**yhdP (UPF0053 protein YhdP), Bacillus subtilis [O07585]**

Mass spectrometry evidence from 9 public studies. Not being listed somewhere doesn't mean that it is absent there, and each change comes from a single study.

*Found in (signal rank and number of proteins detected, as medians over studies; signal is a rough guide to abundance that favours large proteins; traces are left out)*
pellicle biofilm  rank 830 of 2500 (1 study)
cultured cells  rank 700 of 1700 (7 studies, 530 to 930)
spores  rank 840 of 1800 (1 study)

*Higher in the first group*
ymcA deletion vs wild type, late exponential phase, in Bacillus subtilis 168 cells grown in LB: 1.7× (n=4)

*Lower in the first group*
transition phase vs late exponential phase, ymcA deletion, in Bacillus subtilis 168 cells grown in LB: 1.6× (n=4)